== Qdpr, Dihydropteridine reductase, Rattus norvegicus ==

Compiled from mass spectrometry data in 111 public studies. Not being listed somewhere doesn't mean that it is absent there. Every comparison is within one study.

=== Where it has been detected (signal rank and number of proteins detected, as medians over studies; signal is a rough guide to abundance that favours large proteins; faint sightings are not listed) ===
cerebellar white matter [#45 of 4900 (1 study)]
cultured neuronal cells [#150 of 6300 (1 study)]
primary hepatocytes [#95 of 2200 (1 study)]
cerebellum molecular layer [#190 of 5100 (1 study)]
spinal cord [#200 of 5500 (4 studies, 100 to 270)]
liver [#180 of 3300 (13 studies, middle half 160 to 200)]
spinal dorsal horn [#160 of 1700 (1 study)]
lateral septum [#250 of 3800 (1 study)]
neocortex [#250 of 3300 (1 study)]
kidney [#280 of 4000 (6 studies, 190 to 720)]
cerebral cortex [#280 of 3900 (1 study)]
kidney tubules [#360 of 5900 (1 study)]
PC12 cells [#290 of 3600 (3 studies, 140 to 710)]
hippocampus [#350 of 4000 (11 studies, middle half 190 to 830)]
brain [#330 of 3000 (8 studies, middle half 220 to 430)]
INS-1E cells [#480 of 6300 (2 studies, 470 to 490)]
frontal cortex [#490 of 5800 (2 studies, 300 to 680)]
medial amygdala [#440 of 4500 (1 study)]
glomerulus [#640 of 6200 (1 study)]
visual cortex [#370 of 1900 (1 study)]
muscle [#320 of 1400 (1 study)]
trigeminal ganglion [#590 of 4800 (1 study)]
right atrium [#650 of 5700 (1 study)]
left ventricle [#650 of 5400 (1 study)]
left atrium [#670 of 5600 (1 study)]
neurointermediate lobe of pituitary [#770 of 7400 (2 studies, 520 to 1000)]
spermatids [#620 of 4200 (1 study)]
spermatocytes [#660 of 4300 (1 study)]
cochlea [#460 of 2000 (1 study)]
NR8383 cells [#800 of 6000 (1 study)]
heart left ventricle [#600 of 3300 (4 studies, 520 to 680)]
testis [#580 of 3000 (4 studies, 380 to 760)]
right ventricle [#600 of 3200 (2 studies, 550 to 660)]
primitive heart tube [#930 of 7100 (1 study)]
skeletal muscle [#560 of 2600 (2 studies, 460 to 660)]
heart ventricle [#520 of 2100 (1 study)]
urine [#510 of 1900 (1 study)]
Sertoli cells [#790 of 4400 (1 study)]
heart primordium [#1000 of 7200 (1 study)]
nucleus accumbens [#930 of 5900 (2 studies, 670 to 1200)]
cortical neurons [#720 of 3300 (2 studies, 280 to 1200)]
thymus [#830 of 3800 (1 study)]
medial prefrontal cortex [#900 of 4500 (1 study)]
spleen [#740 of 2600 (1 study)]
heart [#660 of 2100 (14 studies, middle half 510 to 920)]
ependymal cells [#540 of 1100 (1 study)]
lung [#1200 of 5100 (3 studies, 920 to 1200)]
INS-1 cells [#1200 of 5000 (1 study)]
colon [#710 of 1800 (1 study)]
retina [#450 of 690 (1 study)]
INS-1 832/13 cells [#1000 of 3200 (1 study)]
plantaris muscle [#620 of 1100 (1 study)]
oligodendrocyte precursor cells [#1100 of 3400 (1 study)]
cardiomyocytes [#1100 of 3500 (4 studies, 780 to 1500)]
liver microtissues [#570 of 880 (1 study)]
bronchoalveolar lavage fluid [#700 of 1100 (1 study)]
prostate [#1300 of 3900 (1 study)]
submandibular gland [#1500 of 4700 (1 study)]
astrocytes [#1400 of 3700 (1 study)]
ovary [#1200 of 2400 (1 study)]
atrial cardiomyocytes [#2100 of 4400 (1 study)]
cardiomyocyte-neuron co-culture [#1600 of 2500 (1 study)]
bone marrow mesenchymal stromal cells [#2800 of 7300 (1 study)]
cardiac fibroblasts [#1800 of 2800 (1 study)]

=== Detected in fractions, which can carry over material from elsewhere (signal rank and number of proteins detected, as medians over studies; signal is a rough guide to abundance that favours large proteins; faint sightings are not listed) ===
INS-1E cells, cytoplasm [#190 of 6800 (1 study)]
outer renal cortex, depleted of abundant proteins [#100 of 1500 (1 study)]
juxtamedullary renal cortex, depleted of abundant proteins [#100 of 1500 (1 study)]
striatum, membranes [#150 of 2400 (1 study)]
cultured neuronal cells, culture medium [#210 of 2900 (1 study)]
PC12 cells, culture medium [#200 of 1900 (1 study)]
primary hepatocytes, culture medium [#120 of 720 (1 study)]
prefrontal cortex, synaptosomes [#270 of 1800 (1 study)]
prefrontal cortex, synaptosol [#220 of 850 (1 study)]
prefrontal cortex, non-synaptic mitochondria [#250 of 960 (1 study)]
hippocampus, synaptosomes [#380 of 2100 (1 study)]
frontal cortex, synaptosomes [#720 of 6700 (1 study)]
prefrontal cortex, cytosol [#300 of 1200 (2 studies)]
liver, microsomes [#920 of 5400 (1 study)]
hippocampus, synaptoneurosomes [#780 of 3800 (1 study)]

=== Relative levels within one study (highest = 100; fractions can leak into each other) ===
liver 100, kidney 64, brain 35, heart 19, down to lung 7
kidney 100, skeletal muscle 34, testis 30, lung 15
liver 100, kidney 78, brain 51, testis 24
fractions of INS-1E cells: cytoplasm 100, whole 32, membranes 2, nucleus 1

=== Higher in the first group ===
NHE6 knockout vs wild type, in hippocampus of young (1.5-month-old) male rats: 1.9x (n=7)
7-day myotubes vs undifferentiated myoblasts, in membrane-enriched fraction of rat L6 myoblast cell line differentiated into myotubes: 2x (n=3)

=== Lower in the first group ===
bile acid diet (1% w/w, 10 days) vs control diet, in colonic epithelial cells isolated from male Wistar Munich rats: 1.4x (n=5)
pork protein diet vs casein diet, in liver of male Sprague-Dawley rats: 1.6x (n=10)
pregnancy (day 18 of gestation) vs non-pregnant, in liver of adult female Wistar rats: 1.8x (n=7)

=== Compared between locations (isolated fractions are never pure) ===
cardiac fibroblasts vs cardiomyocytes, in Rattus norvegicus: 1.6x lower (n=3)
cytoplasm vs total lysate, in Rattus norvegicus INS-1E cells: 2.4x higher (n=3)
membrane fraction vs total lysate, in Rattus norvegicus INS-1E cells: 17x lower (n=3)
nucleus vs total lysate, in Rattus norvegicus INS-1E cells: 36x lower (n=3)
kidney vs lung, in Rattus norvegicus: 11x higher (n=8, technical repeats)
tubules vs glomeruli, after ex vivo perifusion, in Rattus norvegicus: 2.6x higher (n=3)
liver vs brain, in Rattus norvegicus: 2.7x higher (n=8, technical repeats)
lung vs kidney, in Rattus norvegicus: 6.9x lower (n=4)
skeletal muscle vs liver, both fresh frozen, in Rattus norvegicus: 3.8x lower (n=4)
leg muscle vs kidney, in Rattus norvegicus: 2.6x lower (n=4)
testis vs liver, both fresh frozen, in Rattus norvegicus: 4.1x lower (n=4)
testis vs kidney, in Rattus norvegicus: 3.2x lower (n=4)
testis vs liver, in Rattus norvegicus: 3.9x lower (n=3)